Arfip1, Arfaptin-1, Mus musculus

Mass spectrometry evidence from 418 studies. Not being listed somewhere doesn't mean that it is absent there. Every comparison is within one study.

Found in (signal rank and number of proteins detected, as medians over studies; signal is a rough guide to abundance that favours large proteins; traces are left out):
- MIN6 cells — #460 of 5600 (2 studies, 150 to 780)
- large intestine — #850 of 7300 (1 study)
- NCU10K cells — #600 of 3600 (1 study)
- lung fibroblasts — #860 of 7100 (1 study)
- pericytes — #760 of 5000 (1 study)
- oocytes and preimplantation embryos — #590 of 2600 (1 study)
- Paneth cells (Mus musculus with Salmonella enterica) — #790 of 4600 (1 study)
- small cell lung cancer cells — #900 of 5700 (1 study)
- Paneth cells — #830 of 4600 (1 study)
- pancreatic islets — #940 of 5700 (4 studies, 800 to 1300)
- small intestine epithelium — #880 of 4900 (1 study)
- iKras PDAC cells — #910 of 5100 (1 study)
- B16 cells — #960 of 5600 (1 study)
- RAW264.7 cells — #780 of 3600 (2 studies, 540 to 1000)
- mast cells — #1100 of 6600 (1 study)
- C2C12 cells — #1100 of 6100 (2 studies, 890 to 1200)
- proximal colon — #1100 of 5900 (1 study)
- gastric epithelial cells — #950 of 4400 (1 study)
- distal colon — #1100 of 6000 (1 study)
- orthotopic ovarian tumor — #440 of 930 (1 study)
- lung adenocarcinoma cells — #1100 of 5500 (1 study)
- liver endothelial cells — #970 of 4100 (1 study)
- posterior presomitic mesoderm — #1300 of 7400 (1 study)
- stomach — #1300 of 7700 (3 studies, 1100 to 1800)
- LLC cells — #1100 of 5500 (1 study)
- podocytes — #1200 of 5500 (2 studies, 980 to 1300)
- intestinal epithelial cells — #1300 of 7300 (1 study)
- mini-oocytes — #1200 of 6000 (1 study)
- late 2-cell embryo — #1200 of 5200 (2 studies, 980 to 1400)
- intestinal crypt (Paneth cell-enriched) — #520 of 1000 (1 study)
- ML-1 cells — #1400 of 7000 (1 study)
- Hepa 1-6 cells — #1300 of 6100 (2 studies, 1100 to 1500)
- alveolar type 2 cells — #1000 of 3700 (1 study)
- cultured microglia — #1400 of 7000 (1 study)
- primary neurons — #1600 of 9200 (1 study)
- submandibular gland — #1100 of 3900 (1 study)
- Th2 cells — #1500 of 7200 (2 studies, 1100 to 1900)
- sublingual gland — #1100 of 3900 (1 study)
- LM3 cells — #1400 of 5800 (1 study)
- bone marrow-derived macrophages (Mus musculus with Mycobacterium avium) — #860 of 2100 (1 study)
- small intestine — #1400 of 6000 (2 studies, 1200 to 1700)
- brain endothelial cells — #1200 of 4300 (5 studies, 110 to 2100)
- kidney medullary cells — #1200 of 4200 (1 study)
- colonic mucus — #730 of 1500 (1 study)
- fibroblasts — #1500 of 6400 (2 studies, 1400 to 1600)
- spinal cord macrophages — #1700 of 8400 (1 study)
- embryonic fibroblasts — #1500 of 6400 (14 studies, middle half 1300 to 2000)
- pancreas — #1700 of 7900 (1 study)
- spinal cord neural stem cells — #1400 of 5400 (1 study)
- somites — #1700 of 7500 (1 study)
- bEnd.3 cells — #1400 of 5300 (2 studies, 1100 to 1700)
- immortalized macrophages — #860 of 1900 (1 study)
- glomeruli — #1900 of 9700 (1 study)
- TtT/GF cells — #870 of 2000 (1 study)
- ileum — #1500 of 6100 (1 study)
- Th17 cells — #1500 of 6000 (1 study)
- bone marrow — #1700 of 7600 (2 studies, 750 to 2700)
- reprogrammed hepatocytes — #1200 of 3800 (1 study)
- intestinal villus — #650 of 1000 (1 study)
- cortical astrocytes — #1600 of 6500 (1 study)
- Hoxb8-derived macrophages — #1500 of 5100 (2 studies, 1400 to 1500)
- peritoneal macrophages — #1700 of 6800 (1 study)
- bone marrow inflammatory monocytes — #1700 of 6700 (1 study)
- skin fibroblasts — #1500 of 5400 (1 study)
- morula — #1400 of 4300 (2 studies, 1100 to 1700)
- pancreatic cancer cells — #1800 of 7100 (1 study)
- intestine — #1900 of 7600 (3 studies, 1800 to 2000)
- late 1-cell embryo — #1500 of 5200 (2 studies, 1400 to 1700)
- glomerular endothelial cells — #1400 of 4000 (1 study)
- NIH-3T3 cells — #1500 of 4900 (5 studies, 1000 to 2000)
- kidney glomerulus — #2000 of 8800 (1 study)
- E0771 cells — #1700 of 6000 (1 study)
- lung — #1700 of 6000 (14 studies, middle half 1500 to 2200)
- CD8+ T cells — #1800 of 6800 (10 studies, middle half 1700 to 2000)
- AML12 cells — #1400 of 4100 (3 studies, 1300 to 1500)
- spleen T cells — #1300 of 3300 (1 study)
- BV-2 cells — #1900 of 7100 (2 studies, 1800 to 1900)
- MPC3 cells — #1100 of 2500 (1 study)
- cardiac outflow tract — #1800 of 6200 (1 study)
- abscess interface (Mus musculus with Staphylococcus aureus) — #1100 of 2200 (1 study)
- skin — #1700 of 5500 (2 studies, 1300 to 2000)
- bone marrow-derived macrophages — #1800 of 6200 (8 studies, middle half 1400 to 2000)
- colon — #1400 of 3700 (10 studies, middle half 1100 to 1600)
- synovial fluid cells — #1300 of 3100 (1 study)
- IMG microglial cells — #2000 of 7700 (2 studies)
- liver sinusoidal endothelial cells — #1900 of 6500 (1 study)
- immortalized bone marrow-derived macrophages — #1500 of 3900 (4 studies, 1000 to 1700)
- MII oocytes — #1700 of 5200 (2 studies, 1600 to 1700)
- mesangial cells — #1400 of 3500 (1 study)
- Ba/F3 cells — #1600 of 4900 (3 studies, 1400 to 1800)
- hepatoma cells — #2200 of 8600 (1 study)
- gonadal adipose tissue — #1900 of 6400 (1 study)
- kidney abscess (Mus musculus with Staphylococcus aureus) — #1100 of 2100 (1 study)
- kidney cortex — #1000 of 1800 (1 study)
- intestinal crypts — #1500 of 3800 (2 studies, 800 to 2200)
- thalamus — #2300 of 8800 (1 study)
- Pfa1 embryonic fibroblasts — #1300 of 2800 (1 study)
- mIMCD-3 cells — #1700 of 4700 (1 study)
- midbrain — #1800 of 5100 (1 study)
- heart left ventricle — #1800 of 5000 (3 studies, 1500 to 3100)
- lung neutrophils — #1600 of 4000 (2 studies, 1400 to 1700)
- CD4+ T cells — #2100 of 7100 (7 studies, 1400 to 2300)
- kidney — #1900 of 5900 (13 studies, middle half 1400 to 2400)
- bone marrow monocytes — #1600 of 4100 (1 study)
- B cells — #2000 of 6000 (3 studies, 1800 to 2800)
- dentate gyrus — #1800 of 4700 (1 study)
- nucleus accumbens — #1900 of 5400 (1 study)
- peritoneal exudate cells — #1800 of 4700 (1 study)
- anterior presomitic mesoderm — #2200 of 7500 (1 study)
- microglia — #2100 of 6700 (6 studies, 2000 to 2900)
- ovary — #2200 of 6900 (2 studies, 1900 to 2400)
- NSC-34 cells — #2100 of 6300 (1 study)
- spleen B cells — #2000 of 5900 (2 studies, 1900 to 2100)
- forebrain — #2300 of 7600 (1 study)
- spinal cord stem cell cultures — #1900 of 4900 (1 study)
- aorta — #1700 of 4000 (4 studies, 1300 to 1700)
- cortex — #2200 of 6700 (1 study)
- RIL-175 cells — #1200 of 1900 (1 study)
- C2C12 myotubes — #1700 of 3800 (3 studies, 1300 to 2000)
- CT26 cells — #1200 of 2100 (1 study)
- spleen — #2300 of 7500 (7 studies, 1200 to 3900)
- dorsal root ganglion macrophages — #1200 of 1900 (1 study)
- lymph node T cells — #2300 of 7000 (1 study)
- GT1-7 cells — #1700 of 3700 (1 study)
- forepaw — #1600 of 3500 (1 study)
- aortic arch — #1100 of 1700 (1 study)
- thymus — #2500 of 8000 (1 study)
- T cells — #2200 of 6100 (3 studies, 1600 to 3000)
- peritoneal mast cells — #1900 of 4700 (1 study)
- cytotoxic T cells — #2300 of 6600 (5 studies, 1700 to 2500)
- muscle stem cells — #2400 of 6900 (1 study)
- subcutaneous white adipose tissue — #2400 of 7100 (2 studies, 1900 to 2900)
- preosteoclasts — #2100 of 5600 (1 study)
- back skin — #1700 of 3600 (1 study)
- hippocampal neurons — #2500 of 7300 (2 studies, 2400 to 2600)
- gonadal white adipocytes — #2600 of 7600 (1 study)
- primary myoblasts — #2100 of 5000 (2 studies, 2000 to 2200)
- liver — #2200 of 5500 (45 studies, middle half 1800 to 2700)
- Neuro-2a cells — #2200 of 5500 (2 studies, 1700 to 2700)
- lung tumor-derived cells — #1300 of 2000 (1 study)
- blood progenitor cells — #2700 of 8300 (1 study)
- hepatocytes — #2500 of 7100 (2 studies, 1900 to 3200)
- activated splenocytes — #2100 of 5000 (1 study)
- embryo — #2200 of 5400 (2 studies, 1600 to 2800)
- AML cells — #2300 of 5600 (1 study)
- subcutaneous adipose tissue — #2800 of 8700 (1 study)
- full-grown oocytes — #2000 of 4200 (1 study)
- T-cell blasts — #2000 of 4100 (1 study)
- N9 microglia — #2500 of 6300 (1 study)
- sperm — #2100 of 4600 (2 studies, 1900 to 2300)
- activated B cells — #2800 of 7800 (2 studies, 2700 to 2900)
- marginal zone B cells — #2200 of 4900 (1 study)
- splenic marginal zone B cells — #2200 of 4900 (1 study)
- neuroblastoma tumor — #2900 of 8200 (2 studies, 2700 to 3200)
- splenic red pulp macrophages — #2600 of 6400 (1 study)
- right atrium — #2400 of 5500 (2 studies, 2300 to 2500)
- 3T3-L1 adipocytes — #1800 of 3000 (1 study)
- hypothalamus — #2600 of 6200 (6 studies, 1400 to 4100)
- blastocyst — #2200 of 4400 (3 studies, 420 to 2300)
- adipose tissue — #2700 of 6500 (1 study)
- cortico-hippocampal neurons — #2100 of 4000 (1 study)
- γδT17 cells — #2600 of 6100 (1 study)
- cardiomyocytes — #2600 of 5800 (2 studies, 1900 to 3200)
- retinal progenitor cells — #2300 of 4700 (1 study)
- Pfa1 cells — #2200 of 4100 (1 study)
- skeletal muscle — #2400 of 5100 (4 studies, 1700 to 4000)
- epididymal white adipose tissue — #2800 of 6700 (2 studies, 2400 to 3300)
- cortical cultures (Mus musculus with Human alphaherpesvirus 1) — #2200 of 4100 (1 study)
- left atrium — #2600 of 5300 (2 studies, 2500 to 2600)
- blood myeloid cells — #2700 of 6000 (1 study)
- visceral adipose tissue — #2800 of 6300 (2 studies, 2600 to 3000)
- pre-B cells — #2000 of 3100 (1 study)
- cortical cultures — #2300 of 4200 (1 study)
- naive CD4+ T cells — #2000 of 3100 (1 study)
- cerebellum — #2900 of 6300 (4 studies, 1400 to 3800)
- pancreatic epithelial cells — #2700 of 5400 (1 study)
- RAW264.7 cells (Mus musculus with Streptococcus suis) — #2000 of 2800 (1 study)
- brain — #2900 of 6000 (22 studies, middle half 2300 to 3700)
- striatum — #2900 of 5800 (6 studies, 1600 to 3900)
- glomerulus — #2700 of 5300 (2 studies, 1700 to 3700)
- kidney tubules — #2900 of 6100 (2 studies, 2700 to 3200)
- nucleus pulposus — #2500 of 4300 (1 study)
- retina — #2700 of 4800 (5 studies, 2300 to 2700)
- embryonic stem cells — #2800 of 4900 (16 studies, middle half 2200 to 3000)
- heart — #2800 of 5200 (10 studies, middle half 2300 to 3400)
- brown adipose tissue — #2900 of 5300 (5 studies, 2100 to 3100)
- preMegE bone marrow progenitors — #2600 of 4200 (1 study)
- right ventricle — #2800 of 4900 (3 studies, 2600 to 3200)
- olfactory bulb — #2800 of 4800 (2 studies, 1900 to 3700)
- hippocampus — #3300 of 6500 (15 studies, middle half 2600 to 3900)
- head — #3100 of 5800 (1 study)
- liver-recruited macrophages — #2800 of 4600 (1 study)
- gastruloids — #2900 of 5000 (1 study)
- bone marrow neutrophils — #2700 of 4100 (2 studies, 2500 to 2900)
- preCFU-E bone marrow progenitors — #2800 of 4400 (1 study)
- Hoxb8 progenitor cells — #2900 of 4800 (1 study)
- Hoxb8-derived neutrophils — #2700 of 3900 (1 study)
- left ventricle — #3000 of 4900 (4 studies, 2400 to 3700)
- neocortex — #3100 of 5100 (1 study)
- cancer-associated fibroblasts — #3300 of 5500 (1 study)
- pluripotent stem cells — #3700 of 7000 (1 study)
- prefrontal cortex — #3200 of 5100 (3 studies, 3000 to 3900)
- embryonic cerebral cortex — #3700 of 6200 (2 studies, 3500 to 3800)
- testis — #4100 of 7800 (4 studies, 2600 to 4300)
- cortical neurons — #3700 of 6200 (2 studies, 3300 to 4000)
- hematopoietic progenitor cells — #3800 of 6600 (1 study)
- thoracic aorta — #4300 of 7900 (1 study)
- cerebral cortex — #4100 of 7200 (3 studies, 3700 to 4200)
- forearm bone — #3900 of 6400 (1 study)
- mammary xenograft tumor (Homo sapiens with Mus musculus) — #4700 of 8100 (1 study)
- MH22a cells — #4200 of 6300 (1 study)
- CGR8 cells — #4100 of 6000 (1 study)

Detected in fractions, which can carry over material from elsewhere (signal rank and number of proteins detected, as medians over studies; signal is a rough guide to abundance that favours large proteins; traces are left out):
- lung, integral membranes — #470 of 2200 (1 study)
- primary myoblasts, cytoplasm — #700 of 3800 (1 study)
- C2C12 cells, cytoplasm — #950 of 6900 (1 study)
- brain endothelial cells, extracellular vesicles — #1000 of 4900 (1 study)
- embryonic fibroblasts, membranes — #910 of 3700 (1 study)
- brain microvessels, microvascular fragments — #1400 of 9100 (1 study)
- GT1-7 cells, light organelle pellet — #920 of 3500 (1 study)
- lung, extracellular vesicles — #990 of 3600 (1 study)
- lung, nuclear extract — #1500 of 7400 (1 study)
- kidney, nuclear extract — #1500 of 7200 (1 study)
- bone marrow, cytoplasm — #1900 of 7300 (1 study)
- small intestinal epithelial cells, membranes — #1800 of 6400 (1 study)

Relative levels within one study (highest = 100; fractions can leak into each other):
- cultured microglia 100, BV-2 cells 62, microglia 30
- kidney 100, liver 64, brain 53
- large intestine 100, stomach 73, kidney 66, small intestine 57, down to bone marrow 21
- posterior presomitic mesoderm 100, somites 65, anterior presomitic mesoderm 40

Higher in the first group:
- brown adipose tissue of mice; Emc3 knockout vs floxed control: 1.6× (n=3)
- CD8 T cells from spleen of mice; Ant2 knockout vs wild type: quantified only in Ant2 knockout (n=5)
- heart tissue of mice; heterozygous Chchd10 mutant knock-in vs wild type: 1.3× (n=4)
- livers of adult female mice after 24 h fasting; hepatocyte Tsc1 knockout with RagA GTP vs wild type: 1.6× (n=4)
- cytoplasmic fraction of livers from 3-month-old C57BL/6 mice; hepatocyte-specific Atg7 knockout vs control: 2.8×
- cytoplasmic fraction of livers from 3-month-old C57BL/6 mice; hepatocyte Atg7 knockout with p62 S351A vs control: 2.1×
- cytoplasmic fraction of livers from 3-month-old C57BL/6 mice; hepatocyte Atg7 knockout with p62 T352A vs control: 1.8×
- SILAC heavy-labelled mouse MIN6 insulinoma cells; obese-mouse adipocyte EVs (ultracentrifugation) vs vehicle: 1.5× (n=4)
- oocytes isolated from mouse ovaries; postnatal day 5 vs day 2: 2.6× (n=6)
- sorted blood reticulocytes of mice; Ube2h conditional knockout (Vav1-Cre) vs wild type: 2.1× (n=3)
- sorted blood reticulocytes of mice; Maea conditional knockout (Vav1-Cre) vs wild type: 2.8× (n=2)
- spleen of C57BL/6J mice; 4 weeks vs 1 week of age: 1.5× (n=10)
- superior mesenteric artery of 14-week-old mice; smooth muscle-specific LRP1 knockout vs wild type: quantified only in LRP1 knockout (n=4)

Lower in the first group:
- primary B cells from mouse lymph nodes, activated in culture; LPS + IL-4 stimulation vs naive: 1.6× (n=3)
- B cells purified from lymph nodes of adult C57BL/6 mice; anti-CD40 + IL-4 (40 h) vs naive: 1.5× (n=3)
- mitochondria isolated from immortalized mouse brown adipocytes differentiated in culture; Mtch2 siRNA knockdown vs control siRNA: 1.8× (n=4)
- Lin-negative leukemia stem cells sorted from spleens of leukemic mice; Slc6a6 (TauT) knockout vs wild type: 1.6× (n=5)
- liver of BALB/c nude mice; SEKI melanoma xenograft cachexia vs tumour-free controls, females: 1.4× (n=2)
- liver of BALB/c nude mice; SEKI melanoma xenograft cachexia vs tumour-free controls, males: 1.3× (n=2)
- cytoplasmic fraction of livers from 3-month-old C57BL/6 mice; p62 T352A knock-in vs p62 wild type, both with hepatocyte Atg7 knockout: 1.6×

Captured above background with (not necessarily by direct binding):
- streptavidin pull-downs from mouse P19 cells expressing gamma1-COP-ultraID vs streptavidin pull-downs from mouse P19 cells expressing ultraID-Ago2; gamma1-COP-ultraID pull-down vs Ago2-ultraID pull-down, mock-treated: 3.3× (n=3)
- streptavidin pull-downs of APEX2-biotinylated proteins from the striatum of adult mice with Anxa1-Cre-targeted dopamine axons; Anxa1-Cre APEX2 pull-down vs Cre-negative control, Lrrk2 G2019S vehicle: quantified only in G2019S vehicle (n=3)

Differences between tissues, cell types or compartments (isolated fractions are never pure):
- extracellular vesicles from mouse 4T1 breast cancer cells; MoVes vs large EVs: 3× lower (n=3)
- Mus musculus; isolated brain endothelial cells vs full brain tissue: 4.1× higher (n=4)
- Mus musculus; kidney vs brain: 1.9× higher (n=2)
- Mus musculus nuclear extract; kidney vs liver, ZT4: 2.6× higher (n=3)
- Mus musculus nuclear extract; kidney vs liver, ZT7: 2.5× higher (n=3)
- Mus musculus nuclear extract; lung vs liver, ZT7: 3.2× higher (n=3)
- Mus musculus nuclear extract; lung vs liver, ZT10: 2× higher (n=3)
- Mus musculus T-cell blasts; TIS vs parental cell lysate: 1.8× higher (n=3)
- Mus musculus T-cell blasts; exosomes vs parental cell lysate: 4.2× lower (n=3)

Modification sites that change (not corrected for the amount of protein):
- S132 phosphorylation (G5E8V9): quiescent primary lung fibroblasts from mice, grown to confluence in culture; 32 °C vs 37 °C, both in 350 mOsm/l medium: 1.7× lower (n=2)
- S17 phosphorylation (G5E8V9): ULK1/ULK2 double knockout mouse embryonic fibroblasts; HBSS starvation (1 h) vs fed DMEM, in ULK1-re-expressing cells: 1.7× higher (n=5)
- S36 phosphorylation (G5E8V9): ULK1/ULK2 double knockout mouse embryonic fibroblasts; human ULK1 re-expression vs vector control, both starved in HBSS: 6.5× higher (n=5)
- S39 phosphorylation (G5E8V9): 3T3-L1 adipocytes differentiated in culture from fibroblasts; insulin stimulation vs no insulin, both untreated: 2.2× lower (n=4)
- S39 phosphorylation (G5E8V9): mouse 3T3-L1 adipocytes differentiated in culture; insulin (100 nM, 10 min) vs no insulin, in dexamethasone-treated cells: 2.7× lower (n=4)
- S39 phosphorylation (G5E8V9): mouse 3T3-L1 adipocytes differentiated in culture; dexamethasone vs untreated, both insulin-stimulated: 2.7× higher (n=4)
- S39 phosphorylation (G5E8V9): mouse 3T3-L1 adipocytes differentiated in culture; antimycin A vs untreated, both insulin-stimulated: 9.6× higher (n=4)
- S39 phosphorylation (G5E8V9): mouse 3T3-L1 adipocytes differentiated in culture; dexamethasone vs untreated, both unstimulated: 11× higher (n=4)
- S39 phosphorylation (G5E8V9): mouse 3T3-L1 adipocytes differentiated in culture; antimycin A vs untreated, both unstimulated: 19× higher (n=4)
- S39 phosphorylation (G5E8V9): liver of mice; long-acting glucagon analogue vs vehicle, chow diet: 2.1× lower (n=4)
- S44 phosphorylation (G5E8V9): ULK1/ULK2 double knockout mouse embryonic fibroblasts; HBSS starvation (1 h) vs fed DMEM, in ULK1-re-expressing cells: 1.5× higher (n=5)
- S79 phosphorylation (G5E8V9): 3T3-L1 adipocytes differentiated in culture from fibroblasts; BCNU and auranofin (2 h) vs untreated, both stimulated with insulin: 1.9× higher (n=4)
- S79 phosphorylation (G5E8V9): mouse 3T3-L1 adipocytes differentiated in culture; insulin (100 nM, 10 min) vs no insulin, in control cells: 2.9× higher (n=6)
- S79 phosphorylation (G5E8V9): mouse 3T3-L1 adipocytes differentiated in culture; insulin (100 nM, 10 min) vs no insulin, in dexamethasone-treated cells: 5.1× higher (n=4)
- S79 phosphorylation (G5E8V9): mouse 3T3-L1 adipocytes differentiated in culture; insulin (100 nM, 10 min) vs no insulin, in MPQ-treated cells: 2.3× higher (n=4)
- S79 phosphorylation (G5E8V9): mouse 3T3-L1 adipocytes differentiated in culture; antimycin A vs untreated, both insulin-stimulated: 1.8× lower (n=4)
- S79 phosphorylation (G5E8V9): mouse NIH3T3 cell clones stably expressing human Erk1; day 3 vs day 1 after plating, wild-type Erk1: 4.1× lower (n=3)
- T135 phosphorylation (G5E8V9): embryonic hearts of E13.5 mice; Dp1Tyb (three Dyrk1a copies) vs Dp1Tyb with Dyrk1a reduced to two copies: 1.4× higher (n=5)